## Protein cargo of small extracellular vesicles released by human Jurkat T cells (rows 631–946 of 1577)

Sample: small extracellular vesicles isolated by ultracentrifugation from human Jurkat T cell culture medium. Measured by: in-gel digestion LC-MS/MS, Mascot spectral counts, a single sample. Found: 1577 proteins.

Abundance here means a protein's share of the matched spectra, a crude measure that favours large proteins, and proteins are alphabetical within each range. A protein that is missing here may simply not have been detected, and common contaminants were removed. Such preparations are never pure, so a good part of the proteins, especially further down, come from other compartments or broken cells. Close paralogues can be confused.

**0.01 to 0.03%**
Multidrug resistance-associated protein 1 (ABCC1): annotated in: cell membrane and basolateral cell membrane; ATP-binding cassette sub-family F member 1 (ABCF1): annotated in: cytoplasm and nucleus; Alcohol dehydrogenase class-3 (ADH5): annotated in: cytoplasm; Glycogen debranching enzyme (AGL): annotated in: cytoplasm; AMP deaminase 2 (AMPD2); Anaphase-promoting complex subunit 7 (ANAPC7): annotated in: cytoplasm and cytoskeleton; Annexin A2 (ANXA2): annotated in: secreted and extracellular space; Annexin A7 (ANXA7); AP-2 complex subunit alpha-1 (AP2A1): annotated in: cell membrane and membrane; AP-2 complex subunit alpha-2 (AP2A2): annotated in: cell membrane and membrane; AP-2 complex subunit beta (AP2B1): annotated in: cell membrane and membrane; Amyloid beta A4 precursor protein-binding family B member 1-interacting protein (APBB1IP): annotated in: cell membrane and cell projection; ADP-ribosylation factor-like protein 17 (ARL17A): annotated in: Golgi; Actin-related protein 2/3 complex subunit 4 (ARPC4): annotated in: cytoplasm and cytoskeleton; Argininosuccinate synthase (ASS1): annotated in: cytoplasm and cytosol; Sodium/potassium-transporting ATPase subunit beta-3 (ATP1B3): annotated in: apical cell membrane and basolateral cell membrane; V-type proton ATPase subunit B, brain isoform (ATP6V1B2): annotated in: apical cell membrane and melanosome.
V-type proton ATPase subunit E 1 (ATP6V1E1): annotated in: apical cell membrane and cytoplasmic vesicle; Ataxin-10 (ATXN10): annotated in: cytoplasm and perinuclear region; Beta-2-microglobulin (B2M): annotated in: secreted and cell surface; Large proline-rich protein BAG6 (BAG6): annotated in: cytoplasm and cytosol; Tyrosine-protein kinase BAZ1B (BAZ1B): annotated in: nucleus; Dehydrogenase/reductase SDR family member 6 (BDH2): annotated in: cytoplasm; Bleomycin hydrolase (BLMH): annotated in: cytoplasm and cytoplasmic granule; Basigin (BSG): annotated in: melanosome and cell membrane; Macrophage-capping protein (CAPG): annotated in: nucleus and cytoplasm; Calpain-1 catalytic subunit (CAPN1): annotated in: cytoplasm and cell membrane; Cysteine--tRNA ligase, cytoplasmic (CARS1): annotated in: cytoplasm; Chromobox protein homolog 3 (CBX3): annotated in: nucleus; Cell cycle and apoptosis regulator protein 2 (CCAR2): annotated in: nucleus and cytoplasm; CD40 ligand (CD40LG): annotated in: cell membrane and cell surface; CD48 antigen (CD48): annotated in: cell membrane and membrane raft; Hsp90 co-chaperone Cdc37 (CDC37): annotated in: cytoplasm; Cyclin-dependent kinase 14 (CDK14): annotated in: cell membrane and cytoplasm.
Cyclin-dependent kinase 18 (CDK18); Cyclin-dependent kinase 3 (CDK3); Cyclin-dependent kinase 5 (CDK5): annotated in: cytoplasm and nucleus; Cyclin-dependent kinase 6 (CDK6): annotated in: cytoplasm and nucleus; Cyclin-dependent kinase 9 (CDK9): annotated in: nucleus and cytoplasm; Cofilin-2 (CFL2): annotated in: nucleus and cytoplasm; Chromodomain-helicase-DNA-binding protein 4 (CHD4): annotated in: nucleus and cytoplasm; Charged multivesicular body protein 4b (CHMP4B): annotated in: cytoplasm and cytosol; Cytosolic non-specific dipeptidase (CNDP2): annotated in: cytoplasm; CCR4-NOT transcription complex subunit 1 (CNOT1): annotated in: cytoplasm and p-body; 2',3'-cyclic-nucleotide 3'-phosphodiesterase (CNP): annotated in: membrane and melanosome; Coatomer subunit beta (COPB1): annotated in: cytoplasm and Golgi; Coatomer subunit gamma-2 (COPG2): annotated in: cytoplasm and cytosol; COP9 signalosome complex subunit 5 (COPS5): annotated in: cytoplasm and cytosol; Cleavage and polyadenylation specificity factor subunit 1 (CPSF1): annotated in: nucleus and nucleoplasm; Dihydropyrimidinase-related protein 1 (CRMP1): annotated in: cytoplasm and cytoskeleton; Quinone oxidoreductase (CRYZ): annotated in: cytoplasm.
Citrate synthase, mitochondrial (CS): annotated in: mitochondrion; Tyrosine-protein kinase CSK (CSK): annotated in: cytoplasm and cell membrane; Casein kinase II subunit alpha (CSNK2A1): annotated in: nucleus; Beta-catenin-like protein 1 (CTNNBL1): annotated in: nucleus and cytoplasm; Cathepsin D (CTSD): annotated in: lysosome and melanosome; Cullin-5 (CUL5): annotated in: nucleus; CYFIP-related Rac1 interactor B (CYRIB): annotated in: membrane and mitochondrion; Deoxycytidine kinase (DCK): annotated in: nucleus; Putative hydrolase DDAH2 (DDAH2): annotated in: cytoplasm and mitochondrion; DNA damage-binding protein 2 (DDB2): annotated in: nucleus and chromosome; ATP-dependent RNA helicase DDX1 (DDX1): annotated in: nucleus and cytoplasm; ATP-dependent RNA helicase DDX3Y (DDX3Y): annotated in: cytoplasm and nucleus; Protein DEK (DEK): annotated in: nucleus; Deoxyribose-phosphate aldolase (DERA): annotated in: cytoplasm and cytoplasmic granule; ATP-dependent RNA helicase DHX29 (DHX29): annotated in: cytoplasm; ATP-dependent RNA helicase DHX8 (DHX8): annotated in: nucleus; Exosome complex exonuclease RRP44 (DIS3): annotated in: cytoplasm and nucleus.
DnaJ homolog subfamily B member 1 (DNAJB1): annotated in: cytoplasm and nucleus; DnaJ homolog subfamily C member 13 (DNAJC13): annotated in: early endosome and early endosome membrane; Dynamin-1-like protein (DNM1L): annotated in: cytoplasm and cytosol; Dynamin-3 (DNM3): annotated in: cytoplasm and cytoskeleton; Aspartyl aminopeptidase (DNPEP): annotated in: cytoplasm; Dedicator of cytokinesis protein 2 (DOCK2): annotated in: endomembrane system and cytoplasm; Dipeptidyl peptidase 3 (DPP3): annotated in: cytoplasm and cytosol; Dihydropyrimidinase-related protein 3 (DPYSL3): annotated in: cytoplasm and cell projection; Protein Dr1 (DR1): annotated in: nucleus; Developmentally-regulated GTP-binding protein 1 (DRG1): annotated in: nucleus and cytoplasm; Developmentally-regulated GTP-binding protein 2 (DRG2): annotated in: nucleus and cytoplasm; Cytoplasmic dynein 1 intermediate chain 2 (DYNC1I2): annotated in: cytoplasm and cytoskeleton; Cytoplasmic dynein 1 light intermediate chain 1 (DYNC1LI1): annotated in: cytoplasm and chromosome; Eukaryotic translation elongation factor 1 epsilon-1 (EEF1E1): annotated in: cytoplasm and cytosol; EH domain-containing protein 3 (EHD3): annotated in: recycling endosome membrane and cell membrane; Eukaryotic translation initiation factor 2 subunit 2 (EIF2S2): annotated in: cytoplasm and cytosol; Eukaryotic translation initiation factor 3 subunit M (EIF3M): annotated in: cytoplasm.
Eukaryotic translation initiation factor 4E (EIF4E): annotated in: cytoplasm and p-body; EARP and GARP complex-interacting protein 1 (EIPR1): annotated in: Golgi; Beta-enolase (ENO3): annotated in: cytoplasm; Band 4.1-like protein 2 (EPB41L2): annotated in: cytoplasm and cytoskeleton; S-formylglutathione hydrolase (ESD): annotated in: cytoplasm and cytoplasmic vesicle; Extended synaptotagmin-2 (ESYT2): annotated in: cell membrane and endoplasmic reticulum; Exocyst complex component 4 (EXOC4): annotated in: midbody and midbody ring; Exosome complex component RRP41 (EXOSC4): annotated in: cytoplasm and nucleus; Fibulin-2 (FBLN2): annotated in: secreted and extracellular space; Protein flightless-1 homolog (FLII): annotated in: nucleus and cytoplasm; Filamin-C (FLNC): annotated in: cytoplasm and membrane; Flotillin-1 (FLOT1): annotated in: cell membrane and endosome; Flotillin-2 (FLOT2): annotated in: cell membrane and membrane; Formin-like protein 1 (FMNL1): annotated in: cytoplasm and cell membrane; Fibronectin (FN1): annotated in: secreted and extracellular space; Ketosamine-3-kinase (FN3KRP); Ferritin heavy chain (FTH1): annotated in: cytoplasm and lysosome.
Tyrosine-protein kinase Fyn (FYN): annotated in: cytoplasm and nucleus; Ras GTPase-activating protein-binding protein 1 (G3BP1): annotated in: cytoplasm and cytosol; Polypeptide N-acetylgalactosaminyltransferase 2 (GALNT2): annotated in: Golgi and secreted; Rab GDP dissociation inhibitor beta (GDI2): annotated in: cytoplasm and membrane; Gem-associated protein 5 (GEMIN5): annotated in: nucleus and nucleoplasm; GTPase IMAP family member 4 (GIMAP4): annotated in: cytoplasm and cytosol; Mannose-1-phosphate guanylyltransferase regulatory subunit alpha (GMPPA): annotated in: cytoplasm; Guanine nucleotide-binding protein subunit alpha-12 (GNA12): annotated in: cell membrane and lateral cell membrane; Guanine nucleotide-binding protein subunit alpha-13 (GNA13): annotated in: cell membrane and melanosome; Guanine nucleotide-binding protein G(o) subunit alpha (GNAO1): annotated in: cell membrane and membrane; Guanine nucleotide-binding protein G(I)/G(S)/G(T) subunit beta-3 (GNB3); COP9 signalosome complex subunit 1 (GPS1): annotated in: cytoplasm and nucleus; Beta-adrenergic receptor kinase 1 (GRK2): annotated in: cytoplasm and cell membrane; Glycogen synthase kinase-3 alpha (GSK3A); Glycogen synthase kinase-3 beta (GSK3B): annotated in: cytoplasm and nucleus; Glutathione S-transferase omega-1 (GSTO1): annotated in: cytoplasm and cytosol; General transcription factor 3C polypeptide 5 (GTF3C5): annotated in: nucleus.
Hyaluronan synthase 1 (HAS1): annotated in: membrane; Histone deacetylase 3 (HDAC3): annotated in: nucleus and chromosome; Hedgehog-interacting protein (HHIP): annotated in: cell membrane and secreted; Non-histone chromosomal protein HMG-17 (HMGN2): annotated in: nucleus and cytoplasm; Heterogeneous nuclear ribonucleoprotein A1-like 2 (HNRNPA1L2): annotated in: nucleus and cytoplasm; Heterogeneous nuclear ribonucleoprotein A/B (HNRNPAB): annotated in: nucleus and cytoplasm; Heterogeneous nuclear ribonucleoprotein C-like 2 (HNRNPCL2): annotated in: nucleus; Heterogeneous nuclear ribonucleoprotein D-like (HNRNPDL): annotated in: nucleus and cytoplasm; Heterogeneous nuclear ribonucleoprotein H2 (HNRNPH2): annotated in: nucleus and nucleoplasm; Heterogeneous nuclear ribonucleoprotein U-like protein 1 (HNRNPUL1): annotated in: nucleus; Putative heat shock protein HSP 90-alpha A5 (HSP90AA5P): annotated in: cytoplasm; Stress-70 protein, mitochondrial (HSPA9): annotated in: mitochondrion and nucleus; Huntingtin (HTT): annotated in: cytoplasm and nucleus; E3 ubiquitin-protein ligase HUWE1 (HUWE1): annotated in: cytoplasm and nucleus; Inositol polyphosphate-4-phosphatase type I A (INPP4A): annotated in: early endosome membrane and recycling endosome membrane; Importin-7 (IPO7): annotated in: cytoplasm and nucleus; Ras GTPase-activating-like protein IQGAP2 (IQGAP2).
Ras GTPase-activating-like protein IQGAP3 (IQGAP3); Integrin alpha-5 (ITGA5): annotated in: cell membrane and cell junction; Integrin alpha-L (ITGAL): annotated in: cell membrane; Integrin beta-6 (ITGB6): annotated in: cell membrane and cell junction; KH domain-containing, RNA-binding, signal transduction-associated protein 2 (KHDRBS2): annotated in: nucleus; KH domain-containing, RNA-binding, signal transduction-associated protein 3 (KHDRBS3): annotated in: nucleus; Far upstream element-binding protein 2 (KHSRP): annotated in: nucleus and cytoplasm; Kinesin heavy chain isoform 5C (KIF5C): annotated in: cytoplasm and cytoskeleton; Kin of IRRE-like protein 1 (KIRREL1): annotated in: cell membrane; Kinesin light chain 1 (KLC1): annotated in: cell projection and growth cone; Importin subunit alpha-1 (KPNA2): annotated in: cytoplasm and nucleus; Keratin, type II cytoskeletal 7 (KRT7): annotated in: cytoplasm; Lamin-B1 (LMNB1): annotated in: nucleus; Leucine-rich repeat-containing protein 47 (LRRC47); Putative RNA-binding protein Luc7-like 1 (LUC7L); Tyrosine-protein kinase Lyn (LYN): annotated in: cell membrane and nucleus; Lysozyme C (LYZ): annotated in: secreted.
E3 ubiquitin-protein transferase MAEA (MAEA): annotated in: cytoplasm and nucleus; Dual specificity mitogen-activated protein kinase kinase 2 (MAP2K2): annotated in: cytoplasm and membrane; Mitogen-activated protein kinase 3 (MAPK3): annotated in: cytoplasm and nucleus; Matrin-3 (MATR3): annotated in: nucleus; NAD-dependent malic enzyme, mitochondrial (ME2): annotated in: mitochondrion; Methyl-CpG-binding protein 2 (MECP2): annotated in: nucleus; Misshapen-like kinase 1 (MINK1): annotated in: cytoplasm and postsynaptic density; 3-mercaptopyruvate sulfurtransferase (MPST): annotated in: cytoplasm and mitochondrion; Metastasis-associated protein MTA3 (MTA3): annotated in: nucleus and cytoplasm; Myosin regulatory light chain 12B (MYL12B); Myosin light chain 6B (MYL6B); Nascent polypeptide-associated complex subunit alpha, muscle-specific form (NACA): annotated in: cytoplasm and nucleus; N-acetyl-D-glucosamine kinase (NAGK); Nicotinamide phosphoribosyltransferase (NAMPT): annotated in: nucleus and cytoplasm; Nuclear cap-binding protein subunit 1 (NCBP1): annotated in: nucleus and cytoplasm; Nck-associated protein 1-like (NCKAP1L): annotated in: cell membrane and cytoplasm; Protein NEDD1 (NEDD1): annotated in: cytoplasm and cytoskeleton.
Omega-amidase NIT2 (NIT2): annotated in: cytoplasm; Notchless protein homolog 1 (NLE1): annotated in: nucleus and nucleolus; Nucleoside diphosphate kinase A (NME1): annotated in: cytoplasm and nucleus; Nucleoside diphosphate kinase B (NME2): annotated in: cytoplasm and cell projection; Putative nucleoside diphosphate kinase (NME2P1); Nucleolar protein 56 (NOP56): annotated in: nucleus and nucleolus; Puromycin-sensitive aminopeptidase-like protein (NPEPPSL1); Nuclear pore complex protein Nup205 (NUP205): annotated in: nucleus and nuclear pore complex; Nucleoporin Nup43 (NUP43): annotated in: chromosome and centromere; tRNA N6-adenosine threonylcarbamoyltransferase (OSGEP): annotated in: cytoplasm and nucleus; Polyadenylate-binding protein 1 (PABPC1): annotated in: cytoplasm and stress granule; Platelet-activating factor acetylhydrolase IB subunit alpha1 (PAFAH1B3): annotated in: cytoplasm; Serine/threonine-protein kinase PAK 2 (PAK2): annotated in: cytoplasm and nucleus; Bifunctional 3'-phosphoadenosine 5'-phosphosulfate synthase 1 (PAPSS1); Parkinson disease protein 7 (PARK7): annotated in: cell membrane and cytoplasm; Poly(rC)-binding protein 2 (PCBP2): annotated in: nucleus and cytoplasm; Poly(rC)-binding protein 3 (PCBP3): annotated in: cytoplasm.
Sister chromatid cohesion protein PDS5 homolog A (PDS5A): annotated in: nucleus; Platelet endothelial cell adhesion molecule (PECAM1): annotated in: cell membrane and membrane raft; Probable phosphoglycerate mutase 4 (PGAM4); Plectin (PLEC): annotated in: cytoplasm and cytoskeleton; Plastin-3 (PLS3): annotated in: cytoplasm; Protein PML (PML): annotated in: nucleus and nucleoplasm; DNA-directed RNA polymerases I and III subunit RPAC1 (POLR1C): annotated in: nucleus and nucleolus; DNA-directed RNA polymerase II subunit RPB3 (POLR2C): annotated in: nucleus; DNA-directed RNA polymerases I, II, and III subunit RPABC3 (POLR2H): annotated in: nucleus and nucleolus; DNA-directed RNA polymerase III subunit RPC1 (POLR3A): annotated in: nucleus and cytoplasm; Serine/threonine-protein phosphatase PP1-alpha catalytic subunit (PPP1CA): annotated in: cytoplasm and nucleus; Serine/threonine-protein phosphatase PP1-beta catalytic subunit (PPP1CB): annotated in: cytoplasm and nucleus; Peroxiredoxin-2 (PRDX2): annotated in: cytoplasm; Ribose-phosphate pyrophosphokinase 1 (PRPS1); Ribose-phosphate pyrophosphokinase 2 (PRPS2); Phosphoribosyl pyrophosphate synthase-associated protein 2 (PRPSAP2); Proteasome subunit beta type-10 (PSMB10): annotated in: cytoplasm and nucleus.
26S proteasome non-ATPase regulatory subunit 7 (PSMD7); Proteasome activator complex subunit 1 (PSME1); Proteasome assembly chaperone 2 (PSMG2): annotated in: nucleus; Prothymosin alpha (PTMA): annotated in: nucleus; Peroxidasin homolog (PXDN): annotated in: secreted and extracellular space; Ras-related protein Rab-13 (RAB13): annotated in: cell membrane and cytoplasmic vesicle membrane; Ras-related protein Rab-33B (RAB33B): annotated in: Golgi and preautophagosomal structure membrane; Ras-related protein Rab-3D (RAB3D): annotated in: cell membrane; Ras-related protein Rab-4B (RAB4B): annotated in: cell membrane and early endosome membrane; Ras-related protein Rab-5C (RAB5C): annotated in: cell membrane and early endosome membrane; Ras-related protein Rab-6B (RAB6B): annotated in: Golgi and endoplasmic reticulum; Ras-related C3 botulinum toxin substrate 1 (RAC1): annotated in: cell membrane and melanosome; Ras-related protein Ral-A (RALA): annotated in: cell membrane and cleavage furrow; Ran-binding protein 10 (RANBP10): annotated in: cytoplasm and cytosol; E3 SUMO-protein ligase RanBP2 (RANBP2): annotated in: nucleus and nuclear pore complex; Ran-binding protein 9 (RANBP9): annotated in: cytoplasm and nucleus; Ran GTPase-activating protein 1 (RANGAP1): annotated in: cytoplasm and nucleus.
Ras-related protein Rap-1b-like protein (RAP1BL): annotated in: cell membrane and cytoplasm; RNA-binding protein 39 (RBM39): annotated in: nucleus; RNA-binding motif protein, X chromosome (RBMX): annotated in: nucleus; RNA binding motif protein, X-linked-like-1 (RBMXL1): annotated in: nucleus; REST corepressor 1 (RCOR1): annotated in: nucleus; Replication factor C subunit 3 (RFC3): annotated in: nucleus; Transforming protein RhoA (RHOA): annotated in: cell membrane and cytoplasm; Ribonuclease H2 subunit B (RNASEH2B): annotated in: nucleus; Aminopeptidase B (RNPEP): annotated in: secreted; Rho-associated protein kinase 2 (ROCK2): annotated in: cytoplasm and cell membrane; Replication protein A 14 kDa subunit (RPA3): annotated in: nucleus; Large ribosomal subunit protein uL16 (RPL10): annotated in: cytoplasm; Large ribosomal subunit protein uL14 (RPL23): annotated in: cytoplasm; Large ribosomal subunit protein uL23 (RPL23A): annotated in: cytoplasm and nucleus; Large ribosomal subunit protein eL34 (RPL34): annotated in: cytoplasm and cytosol; Large ribosomal subunit protein eL43 (RPL37A): annotated in: cytoplasm; Small ribosomal subunit protein uS19 (RPS15): annotated in: cytoplasm.
Small ribosomal subunit protein uS8 (RPS15A): annotated in: cytoplasm and nucleus; Small ribosomal subunit protein eS17 (RPS17): annotated in: cytoplasm and nucleus; Small ribosomal subunit protein eS19 (RPS19): annotated in: cytoplasm and nucleus; Small ribosomal subunit protein eS21 (RPS21): annotated in: cytoplasm and cytosol; Small ribosomal subunit protein eS26 (RPS26): annotated in: cytoplasm and cytosol; Putative ribosomal protein eS26-like (RPS26P11); Small ribosomal subunit protein eS7 (RPS7): annotated in: cytoplasm and cytoskeleton; Ribonucleoside-diphosphate reductase subunit M2 (RRM2): annotated in: cytoplasm and nucleus; Protein S100-A9 (S100A9): annotated in: secreted and cytoplasm; Protein strawberry notch homolog 1 (SBNO1): annotated in: nucleus; Secretory carrier-associated membrane protein 3 (SCAMP3): annotated in: membrane; Protein transport protein Sec24C (SEC24C): annotated in: cytoplasmic vesicle and copii-coated vesicle membrane; Protein transport protein Sec31A (SEC31A): annotated in: cytoplasm and cytoplasmic vesicle; P-selectin glycoprotein ligand 1 (SELPLG): annotated in: membrane; SERPINE1 mRNA-binding protein 1 (SERBP1): annotated in: cytoplasm and nucleus; Splicing factor, proline- and glutamine-rich (SFPQ): annotated in: nucleus and cytoplasm; Superkiller complex protein 8 (SKIC8): annotated in: nucleus and cytoplasm.
Monocarboxylate transporter 1 (SLC16A1): annotated in: cell membrane and basolateral cell membrane; Neutral amino acid transporter A (SLC1A4): annotated in: membrane and melanosome; Solute carrier family 2, facilitated glucose transporter member 1 (SLC2A1): annotated in: cell membrane and melanosome; Choline transporter-like protein 1 (SLC44A1): annotated in: cell membrane and mitochondrion; SWI/SNF-related matrix-associated actin-dependent regulator of chromatin subfamily E member 1 (SMARCE1): annotated in: nucleus; Structural maintenance of chromosomes protein 2 (SMC2): annotated in: nucleus and cytoplasm; Synaptosomal-associated protein 23 (SNAP23): annotated in: cell membrane and synapse; U5 small nuclear ribonucleoprotein 40 kDa protein (SNRNP40): annotated in: nucleus; U1 small nuclear ribonucleoprotein 70 kDa (SNRNP70): annotated in: nucleus and nucleoplasm; U2 small nuclear ribonucleoprotein B'' (SNRPB2): annotated in: nucleus; Small nuclear ribonucleoprotein Sm D3 (SNRPD3): annotated in: cytoplasm and cytosol; Small nuclear ribonucleoprotein E (SNRPE): annotated in: cytoplasm and cytosol; Small nuclear ribonucleoprotein F (SNRPF): annotated in: cytoplasm and cytosol; Msx2-interacting protein (SPEN): annotated in: nucleus; Leukosialin (SPN): annotated in: membrane and cell projection; Sorcin (SRI): annotated in: cytoplasm and sarcoplasmic reticulum membrane; Spermidine synthase (SRM).
SRSF protein kinase 2 (SRPK2): annotated in: cytoplasm and nucleus; Serine/arginine-rich splicing factor 6 (SRSF6): annotated in: nucleus; Serine/arginine-rich splicing factor 7 (SRSF7): annotated in: nucleus and cytoplasm; Stathmin-2 (STMN2): annotated in: cytoplasm and perinuclear region; Stomatin (STOM): annotated in: cell membrane and cytoplasm; Syntaxin-binding protein 1 (STXBP1): annotated in: cytoplasm and cytosol; Syntaxin-binding protein 2 (STXBP2); Syntaxin-binding protein 3 (STXBP3): annotated in: cytoplasm and cytosol; Nesprin-2 (SYNE2): annotated in: nucleus and sarcoplasmic reticulum membrane; Transgelin-2 (TAGLN2); Tubulin-folding cofactor B (TBCB): annotated in: cytoplasm and cytoskeleton; THO complex subunit 2 (THOC2): annotated in: nucleus and cytoplasm; THO complex subunit 5 (THOC5): annotated in: nucleus and cytoplasm; THO complex subunit 6 (THOC6): annotated in: nucleus; Thymocyte nuclear protein 1 (THYN1): annotated in: nucleus; TRAF2 and NCK-interacting protein kinase (TNIK): annotated in: nucleus and cytoplasm; EKC/KEOPS complex subunit TP53RK (TP53RK): annotated in: cytoplasm and nucleus.
Tropomyosin alpha-1 chain (TPM1): annotated in: cytoplasm and cytoskeleton; Tubulin--tyrosine ligase-like protein 12 (TTLL12): annotated in: cytoplasm and midbody; Titin (TTN): annotated in: cytoplasm and nucleus; Protein tweety homolog 3 (TTYH3): annotated in: cell membrane; Tubulin alpha chain-like 3 (TUBAL3): annotated in: cytoplasm and cytoskeleton; Gamma-tubulin complex component 3 (TUBGCP3): annotated in: cytoplasm and cytoskeleton; Thioredoxin (TXN): annotated in: nucleus and cytoplasm; U2 snRNP-associated SURP motif-containing protein (U2SURP): annotated in: nucleus; SUMO-activating enzyme subunit 2 (UBA2): annotated in: cytoplasm and nucleus; E3 UFM1-protein ligase 1 (UFL1): annotated in: endoplasmic reticulum and cytoplasm; General vesicular transport factor p115 (USO1): annotated in: cytoplasm and cytosol; Ubiquitin carboxyl-terminal hydrolase 14 (USP14): annotated in: cytoplasm and cell membrane; Ubiquitin carboxyl-terminal hydrolase 24 (USP24); Ubiquitin carboxyl-terminal hydrolase 7 (USP7): annotated in: nucleus and cytoplasm; Ubiquitin carboxyl-terminal hydrolase 9X (USP9X): annotated in: cytoplasm and cytosol; Intermembrane lipid transfer protein VPS13C (VPS13C): annotated in: mitochondrion and lipid droplet; Vacuolar protein sorting-associated protein 29 (VPS29): annotated in: cytoplasm and membrane.
Serine/threonine-protein kinase VRK1 (VRK1): annotated in: nucleus and cytoplasm; WD repeat-containing protein 26 (WDR26): annotated in: cytoplasm and nucleus; pre-mRNA 3' end processing protein WDR33 (WDR33): annotated in: nucleus; Xaa-Pro aminopeptidase 1 (XPNPEP1): annotated in: cytoplasm and cytosol; Exportin-1 (XPO1): annotated in: cytoplasm and nucleus; 5'-3' exoribonuclease 2 (XRN2): annotated in: nucleus and nucleolus; Tyrosine--tRNA ligase, cytoplasmic (YARS1): annotated in: cytoplasm and nucleus; Tyrosine-protein kinase Yes (YES1): annotated in: cell membrane and cytoplasm; Tyrosine-protein kinase ZAP-70 (ZAP70): annotated in: cytoplasm and cell membrane; Zinc finger CCCH-type antiviral protein 1 (ZC3HAV1): annotated in: cytoplasm and nucleus.